## Rattus norvegicus Hccs (Holocytochrome c-type synthase)

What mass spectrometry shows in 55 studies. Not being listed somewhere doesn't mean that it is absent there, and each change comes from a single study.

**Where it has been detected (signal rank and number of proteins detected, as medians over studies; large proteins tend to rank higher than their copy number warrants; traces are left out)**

• left ventricle; #910 of 5400 (1 study)
• right ventricle; #980 of 5300 (1 study)
• kidney tubules; #1100 of 5900 (1 study)
• heart left ventricle; #840 of 3300 (4 studies, 760 to 1100)
• atrial cardiomyocytes; #990 of 4400 (1 study)
• heart; #910 of 3200 (10 studies, middle half 670 to 1400)
• cardiomyocytes; #1100 of 4200 (2 studies, 1000 to 1200)
• glomerulus; #1400 of 6200 (1 study)
• primitive heart tube; #1700 of 7100 (1 study)
• R28 cells; #1300 of 4200 (1 study)
• right atrium; #1700 of 5700 (1 study)
• left atrium; #1800 of 5600 (1 study)
• INS-1E cells; #2000 of 6300 (2 studies, 1700 to 2400)
• cardiomyocyte-neuron co-culture; #1300 of 2500 (1 study)
• prostate; #1700 of 3900 (1 study)
• INS-1 cells; #2000 of 5000 (1 study)
• kidney; #2600 of 7300 (3 studies, 1100 to 2900)
• nucleus accumbens; #2400 of 5900 (2 studies, 1900 to 2900)
• cardiac fibroblasts; #1800 of 2800 (1 study)
• hippocampus; #2900 of 6800 (4 studies, 2600 to 3800)
• heart primordium; #3100 of 7200 (1 study)
• thymus; #2300 of 3800 (1 study)
• NR8383 cells; #2900 of 6000 (1 study)
• submandibular gland; #2500 of 4700 (1 study)
• neurointermediate lobe of pituitary; #3200 of 7400 (2 studies, 3000 to 3400)
• cerebral cortex; #2400 of 3900 (1 study)
• cortical neurons; #2600 of 4700 (1 study)
• liver; #2600 of 4100 (3 studies, 2400 to 4000)
• brain; #3100 of 6100 (2 studies, 2500 to 3800)
• astrocytes; #2500 of 3700 (1 study)
• cultured neuronal cells; #3400 of 6300 (1 study)
• medial amygdala; #3000 of 4500 (1 study)
• spinal cord; #3800 of 6700 (2 studies, 3600 to 3900)
• bone marrow mesenchymal stromal cells; #4300 of 7300 (1 study)
• frontal cortex; #3800 of 5800 (2 studies, 3300 to 4300)

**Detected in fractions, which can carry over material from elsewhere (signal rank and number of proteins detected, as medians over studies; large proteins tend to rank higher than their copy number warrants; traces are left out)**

• L6 myoblasts, membranes; #550 of 6200 (1 study)
• INS-1E cells, membranes; #1200 of 9300 (1 study)
• INS-1E cells, nucleus; #2800 of 9300 (1 study)

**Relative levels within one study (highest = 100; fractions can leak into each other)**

• left ventricle 100, right ventricle 88, left atrium 33, right atrium 32
• tumor cell spheroids 100, angiotumoroids 85, microvascular fragment spheroids 46
• fractions of INS-1E cells: membranes 100, whole 41, nucleus 31

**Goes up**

• angiotumoroid (tumor cells plus microvascular fragments) vs microvascular fragment spheroid — angiotumoroids of primary rat breast tumor cells co-cultured with adipose-derived microvascular fragments in low-attachment culture vs spheroids of rat adipose-derived microvascular fragments grown in low-attachment culture — 1.9-fold (n=4)

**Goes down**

• Tbx18 transduction vs GFP transduction — neonatal rat ventricular myocytes in culture — 1.6-fold (n=5)

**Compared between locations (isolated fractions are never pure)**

• cardiac fibroblasts vs cardiomyocytes — Rattus norvegicus — 2.8-fold lower (n=3)
• membrane fraction vs total lysate — Rattus norvegicus INS-1E cells — 1.9-fold higher (n=3)
• left atrium vs left ventricle — heart tissue of rats — 3.1-fold lower (n=3)
• right atrium vs right ventricle — heart tissue of rats — 2.7-fold lower (n=3)